## Danio rerio cpt1a (Carnitine O-palmitoyltransferase) [Q1MTA9]

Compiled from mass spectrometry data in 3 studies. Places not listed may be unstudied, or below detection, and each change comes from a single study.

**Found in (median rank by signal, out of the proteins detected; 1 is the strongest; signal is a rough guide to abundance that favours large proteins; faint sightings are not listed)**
  larva; rank 2100 of 6000 (1 study)
  embryo; rank 3200 of 7700 (1 study)
  larval trunk; rank 3200 of 5700 (1 study)